Title: Syntaxin-3 (STX3) in Homo sapiens (entries 1 to 245 of 491)

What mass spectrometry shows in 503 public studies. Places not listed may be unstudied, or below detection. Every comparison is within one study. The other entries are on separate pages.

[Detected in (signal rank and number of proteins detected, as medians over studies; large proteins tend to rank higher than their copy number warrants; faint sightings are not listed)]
skin-derived mast cells  #290 of 4100 (1 study)
adipose tissue mast cells  #250 of 3000 (1 study)
skin mast cells  #290 of 2900 (1 study)
stem cell-derived islets  #430 of 4700 (1 study)
induced hepatocytes  #580 of 5900 (1 study)
neutrophils  #640 of 2900 (5 studies, 300 to 990)
hepatocyte-like cells  #700 of 3300 (1 study)
neural retina  #350 of 810 (1 study)
retina  #800 of 4100 (2 studies, 550 to 1000)
MUTZ-3 cells  #900 of 4200 (1 study)
WM239A cells  #1300 of 7200 (1 study)
chorionic villus  #460 of 680 (1 study)
pancreatic β-like cell spheroids  #870 of 2400 (1 study)
microglia  #1500 of 7200 (1 study)
NUGC-4 cells  #880 of 2300 (1 study)
OV231 cells  #1600 of 7200 (1 study)
PEO1 cells  #1500 of 6300 (1 study)
limbal epithelial stem cells  #1300 of 4100 (1 study)
blood neutrophils  #1300 of 3800 (9 studies, middle half 1100 to 1300)
2-cell embryo  #1600 of 6100 (1 study)
proximal tubular epithelial cells  #1700 of 6400 (1 study)
germinal vesicle oocytes  #1700 of 6000 (1 study)
kidney tubules  #1600 of 5000 (1 study)
LS1034 cells  #2000 of 7900 (1 study)
hepatic progenitor cells  #1300 of 3400 (1 study)
oocytes  #1000 of 1900 (1 study)
SU.86.86 cells  #2100 of 7900 (1 study)
CHME3 cells  #1400 of 3800 (1 study)
blastocyst  #1800 of 5800 (1 study)
sputum  #1200 of 2600 (1 study)
pancreatic islets  #1700 of 5200 (2 studies, 1700 to 1800)
valve interstitial cells  #2200 of 7600 (1 study)
AGS cells  #1800 of 5300 (3 studies, 1700 to 2900)
CD8+ CAR-T cells  #2000 of 6400 (1 study)
gingival crevicular fluid (Homo sapiens with microbial community)  #1200 of 2500 (1 study)
SK-MEL-28 cells  #2600 of 11000 (1 study)
SK-MEL-2 cells  #2100 of 6600 (1 study)
intestinal epithelial cell monolayers  #1900 of 5500 (1 study)
organotypic epidermis  #2200 of 6700 (1 study)
ARPE-19 cells  #2400 of 8300 (1 study)
SK-MEL-147 cells  #2400 of 8000 (1 study)
Huh7 cells (Homo sapiens with SARS coronavirus)  #2200 of 6500 (1 study)
Mono-Mac-6 cells  #2100 of 6000 (1 study)
Huh7 cells (Homo sapiens with Severe acute respiratory syndrome coronavirus 2)  #2100 of 5900 (2 studies, 1100 to 3000)
LNCaP AI cells  #2200 of 6700 (1 study)
iPSC-derived macrophages  #1800 of 4500 (4 studies, 940 to 2400)
K029A cells  #2300 of 6600 (1 study)
SW1463 cells  #2600 of 8600 (1 study)
Huh7 cells  #2400 of 7100 (10 studies, middle half 1300 to 3000)
Huh7 cells (Homo sapiens with Dengue virus)  #1200 of 1800 (1 study)
GP2d cells  #2200 of 6200 (1 study)
NB4 cells  #1700 of 3800 (1 study)
NT2-D1 cells  #2000 of 4800 (1 study)
TT cells  #2500 of 8100 (1 study)
fibroblasts (Homo sapiens with human cytomegalovirus)  #2300 of 6600 (1 study)
BT-549 cells  #2400 of 7000 (1 study)
1411H cells  #1300 of 2100 (1 study)
HK-2 cells (Homo sapiens with Severe acute respiratory syndrome coronavirus 2)  #1900 of 4300 (1 study)
kidney  #1800 of 3900 (5 studies, 1400 to 3400)
hESC-derived organoids  #2500 of 7200 (1 study)
EBC-1 cells  #2100 of 5000 (2 studies, 1300 to 2800)
uterine fluid  #1400 of 2400 (1 study)
enteroids  #2300 of 6300 (1 study)
kidney cortex  #2000 of 4600 (2 studies, 1600 to 2400)
Huh7 cells (Homo sapiens with Poliovirus)  #1200 of 1800 (1 study)
pancreatic duct-like organoids  #2100 of 5200 (2 studies, 1700 to 2500)
K562 cells  #2500 of 6900 (16 studies, middle half 2000 to 3400)
OV81.2 cells  #2600 of 7200 (1 study)
OE19 cells  #1700 of 3200 (1 study)
T cells  #2200 of 5300 (2 studies, 1300 to 3100)
CD8+ T cell clones  #1600 of 2800 (1 study)
HMC3 cells  #2800 of 8100 (2 studies, 2100 to 3400)
lung  #2900 of 8800 (3 studies, 2800 to 3400)
SNU-423 cells  #2500 of 6600 (1 study)
Hep3B2.1-7 cells  #2500 of 6600 (1 study)
OECM-1 cells  #2600 of 6700 (1 study)
colorectal cancer organoids  #2500 of 6300 (2 studies, 1900 to 3100)
HCT-15 cells  #2400 of 5900 (2 studies, 2300 to 2600)
kidney tubulointerstitium  #2600 of 6800 (1 study)
DLD-1 cells  #3000 of 8900 (3 studies, 2500 to 4700)
MEL202 R625G-DEG cells  #2800 of 7900 (1 study)
RD cells (Homo sapiens with Enterovirus A71)  #1700 of 2600 (1 study)
T47D cells  #2000 of 3800 (5 studies, 1500 to 4000)
SQ20B cells  #1900 of 3200 (1 study)
LS174T cells  #2600 of 6000 (1 study)
cardiac endothelial cells  #3100 of 8400 (1 study)
skin organoid epidermis  #2800 of 7100 (1 study)
22Rv1 cells  #2600 of 6100 (2 studies, 2100 to 3100)
monocyte-derived macrophages  #2500 of 5700 (6 studies, 1600 to 3100)
pancreatic neuroendocrine neoplasm  #2800 of 7000 (1 study)
renal proximal tubular epithelial cells  #2900 of 7500 (1 study)
renal proximal tubular epithelial cells (Homo sapiens with BK polyomavirus)  #2900 of 7500 (1 study)
OMM2.5 cells  #1900 of 3400 (1 study)
coronary artery smooth muscle cells  #2100 of 4000 (1 study)
H460 cells  #2700 of 6500 (1 study)
451Lu cells  #2100 of 4000 (1 study)
BeWo b30 cells  #2200 of 4000 (1 study)
SK-MEL-239 cells  #2300 of 4700 (1 study)
bronchoalveolar lavage fluid  #2000 of 3300 (2 studies, 1200 to 2700)
keratinocytes  #2300 of 4600 (2 studies, 1700 to 2900)
patient-derived tumoroids  #2800 of 6600 (1 study)
iPSC-derived microglia  #2800 of 6500 (3 studies, 1900 to 3100)
pheochromocytoma cells  #2100 of 3600 (1 study)
BT-20 cells  #3100 of 8100 (1 study)
Caco-2 cells (Homo sapiens with Severe acute respiratory syndrome coronavirus 2)  #2500 of 5100 (4 studies, 1700 to 3100)
kidney endothelial cells  #3200 of 8500 (1 study)
MM6 cells  #2700 of 5900 (1 study)
RCC4 cells  #2800 of 6300 (1 study)
Calu-3 cells (Homo sapiens with Severe acute respiratory syndrome coronavirus 2)  #3000 of 7400 (3 studies, 2900 to 4500)
CD4+ CAR-T cells  #2500 of 5100 (1 study)
SKM-1 cells  #2700 of 6000 (1 study)
NCI-H1975 cells  #3200 of 7900 (1 study)
monocytes  #2200 of 3900 (1 study)
iPSC-derived endothelial cells  #2900 of 6700 (1 study)
iPSC-derived cardiomyocytes  #3400 of 8800 (2 studies, 2400 to 4300)
THP-1 macrophages (Homo sapiens with Vaccinia virus)  #3100 of 7200 (1 study)
SW480 and SW620 cells  #2200 of 3700 (1 study)
SW480 cells  #3200 of 7400 (6 studies, 980 to 5200)
A549 cells (Homo sapiens with Influenza A virus)  #3500 of 8800 (2 studies, 2800 to 4200)
lung endothelial cells  #3400 of 8500 (1 study)
melanoma  #3200 of 7400 (2 studies, 2800 to 3600)
IGROV1 cells  #2700 of 5200 (1 study)
H441 cells  #3200 of 7600 (3 studies, 950 to 4800)
A2780 cells  #2600 of 4900 (1 study)
pancreatic stellate cells  #2400 of 4200 (1 study)
JHOC-5 cells  #3100 of 6900 (2 studies, 2700 to 3600)
HD-MB03 cells  #2500 of 4300 (2 studies, 2400 to 2700)
bronchial epithelial cells (Homo sapiens with Severe acute respiratory syndrome-related coronavirus)  #2800 of 5400 (1 study)
ABC-1 cells  #2200 of 3300 (1 study)
VCaP cells  #3200 of 7100 (1 study)
placental villi  #2200 of 3200 (1 study)
HFFF-TERT fibroblasts (Homo sapiens with Human betaherpesvirus 5)  #3200 of 7000 (2 studies, 2600 to 3900)
T-REx-293 cells  #3700 of 8900 (1 study)
low-density neutrophils  #2200 of 3200 (1 study)
pancreatic cancer cell lines  #2300 of 3500 (1 study)
embryoid bodies  #3800 of 9500 (1 study)
OVCAR-3 cells  #3600 of 8700 (2 studies, 1700 to 5600)
pelvis  #2900 of 5400 (1 study)
vertebra  #3000 of 5700 (1 study)
MDA-MB-468 cells  #4100 of 11000 (1 study)
colorectal tumor  #3900 of 10000 (1 study)
HaCaT cells (Homo sapiens with Human alphaherpesvirus 1)  #3000 of 5800 (1 study)
HCT116 cells  #3200 of 6700 (16 studies, middle half 2500 to 4200)
ovarian carcinoma  #2600 of 4400 (1 study)
bronchial epithelial cells  #2900 of 5500 (1 study)
MDA-MB-415 cells  #2500 of 4000 (1 study)
urothelial cells (Homo sapiens with BK polyomavirus)  #3500 of 7500 (1 study)
urothelial cells  #3500 of 7500 (1 study)
THP-1 macrophages  #3000 of 5500 (5 studies, 2400 to 3200)
LM2 cells  #3400 of 7400 (1 study)
MelJuSo cells  #3300 of 6700 (1 study)
blood outgrowth endothelial cells  #3700 of 8300 (1 study)
MDA-MB-231 cells  #3000 of 5700 (11 studies, middle half 2800 to 3200)
jejunal enteroids  #3300 of 6700 (1 study)
peripheral blood AML blasts  #3000 of 5500 (1 study)
Huh7 cells (Homo sapiens with MERS coronavirus)  #3400 of 6900 (1 study)
A431 cells  #3200 of 6200 (2 studies, 2800 to 3600)
U937 cells  #2800 of 4900 (5 studies, 1900 to 3700)
iPSC-derived neurons  #3200 of 6300 (2 studies, 2800 to 3700)
mesenchymal stem cells  #3200 of 6300 (1 study)
Caco-2 cells  #3200 of 6000 (4 studies, 2200 to 4000)
bronchial epithelial cells (Homo sapiens with Severe acute respiratory syndrome coronavirus 2)  #3000 of 5400 (1 study)
Ishikawa cells  #3400 of 6800 (1 study)
induced pluripotent stem cells  #3600 of 7800 (12 studies, middle half 3100 to 4300)
MCF7 and T47D cells  #3500 of 7400 (1 study)
N/TERT-1 keratinocytes  #3400 of 6900 (1 study)
mobilized peripheral blood CD34+ cells  #3800 of 8300 (1 study)
leukemic stem/progenitor cells  #3700 of 7800 (1 study)
gastric cancer cell lines  #3600 of 7500 (1 study)
breast tumor  #3400 of 6700 (1 study)
prostate cancer cells  #3800 of 8400 (2 studies, 3100 to 4600)
dermal fibroblasts  #3200 of 5900 (3 studies, 2900 to 5800)
HFFF2 cells (Homo sapiens with Human betaherpesvirus 5)  #3500 of 6800 (1 study)
Calu-3 cells  #3600 of 7400 (2 studies, 2900 to 4400)
craniopharyngioma  #3100 of 5300 (1 study)
HT-29 cells  #3900 of 8300 (4 studies, 2700 to 4900)
BLM cells  #3700 of 7700 (1 study)
iPSC-derived myoblasts  #3200 of 5700 (1 study)
1BR3-hTERT cells  #3700 of 7400 (1 study)
RKO cells  #3400 of 6500 (6 studies, 2100 to 4100)
LX-2 cells  #3600 of 7300 (2 studies, 3200 to 4100)
kidney tubular epithelial cells  #4100 of 9200 (1 study)
low-grade serous ovarian carcinoma cell lines  #3200 of 5500 (1 study)
OVCAR-8 cells  #3400 of 6300 (2 studies, 3200 to 3600)
293T cells (Homo sapiens with Severe acute respiratory syndrome coronavirus 2)  #3700 of 7600 (1 study)
ChiPS4 cells  #2700 of 3900 (1 study)
brain microvascular endothelial cells  #3500 of 6500 (2 studies, 2900 to 4000)
embryonic stem cells  #3900 of 8100 (4 studies, 3200 to 4400)
293T cells  #3800 of 7600 (1 study)
HUVEC  #3700 of 7500 (4 studies, 2100 to 5700)
U251 cells  #2900 of 4500 (2 studies, 2400 to 3400)
A375 cells  #3600 of 6800 (5 studies, 3200 to 4600)
MM.1S cells  #3700 of 7100 (2 studies, 3000 to 4400)
LPS141 cells  #3600 of 6600 (1 study)
adrenal gland  #3500 of 6300 (1 study)
NIH:OVCAR-3 cells  #3100 of 4900 (1 study)
dermal microvascular endothelial cells  #3600 of 6700 (2 studies, 2800 to 4400)
fibroblasts (Homo sapiens with Human betaherpesvirus 5)  #3600 of 6900 (1 study)
PL-21 cells  #3300 of 5700 (1 study)
aortic endothelial cells  #3500 of 6100 (2 studies, 2400 to 4500)
SW620 cells  #3700 of 7200 (2 studies, 3600 to 3900)
LS180 cells  #4600 of 11000 (1 study)
HEK293 cells  #3800 of 7200 (14 studies, middle half 3000 to 5000)
A549 cells  #3900 of 7700 (8 studies, middle half 3500 to 4500)
endothelial colony forming cells  #4100 of 8300 (1 study)
SNU-C5 cells  #4000 of 8000 (1 study)
AsPC-1 cells  #3600 of 6700 (1 study)
SNU-C5 cells (Homo sapiens with Escherichia coli)  #4300 of 9100 (1 study)
trophectoderm-like cells  #4200 of 8600 (1 study)
liver sinusoidal endothelial cells  #3700 of 6800 (1 study)
CaOV3 cells  #3200 of 5000 (1 study)
KM12 cells  #3300 of 5500 (2 studies, 2300 to 4400)
placenta barrier model  #3800 of 7000 (1 study)
U2OS cells  #3700 of 6700 (11 studies, middle half 2800 to 4200)
SEM cells  #4100 of 8100 (1 study)
TEX cells  #3700 of 6800 (1 study)
HaCaT cells  #4200 of 8400 (3 studies, 3100 to 4600)
jejunal enterocytes  #3600 of 6200 (1 study)
gingival fibroblasts (Homo sapiens with Human alphaherpesvirus 1)  #3300 of 5200 (1 study)
LNCaP cells  #3700 of 6500 (4 studies, 1100 to 4300)
liver metastasis  #3900 of 7000 (1 study)
BT-474 cells  #4100 of 8000 (2 studies, 3300 to 5000)
umbilical vein endothelial cells  #3600 of 5900 (3 studies, 3200 to 4000)
granulosa cells  #3500 of 5700 (1 study)
liver endothelial cells  #4300 of 8400 (1 study)
pancreatic tumor  #4300 of 8200 (2 studies, 4100 to 4400)
U1 cells (Homo sapiens with Human immunodeficiency virus 1)  #3800 of 6400 (1 study)
HPAF-II cells  #3300 of 4900 (1 study)
jejunal mucosa  #3800 of 6400 (1 study)
cultured adipocytes  #3600 of 6000 (1 study)
brain endothelial cells  #4300 of 8500 (1 study)
pleura  #3500 of 5500 (1 study)
iPSC-derived midbrain progenitor cells  #3900 of 6700 (1 study)
ML-2 cells  #3600 of 5800 (1 study)
stem cell-derived cerebral organoids  #3500 of 5600 (1 study)
HEK293T cells  #4100 of 7400 (12 studies, middle half 3800 to 4600)
intestinal organoid monolayers (Homo sapiens with microbial community)  #3800 of 6300 (1 study)
MCF-7 cells  #3900 of 6700 (12 studies, middle half 3000 to 4100)
Kasumi-1 cells  #3700 of 5900 (1 study)
exocrine pancreas  #3700 of 5800 (2 studies, 3000 to 4300)
NCI-H2030 cells  #3800 of 6200 (1 study)
mammary xenograft tumor (Homo sapiens with Mus musculus)  #4300 of 8100 (1 study)
sperm  #3500 of 5000 (3 studies, 2600 to 4900)
NCI-H1568 cells  #4100 of 7200 (1 study)
THP-1 cells  #3800 of 6100 (7 studies, 1500 to 4900)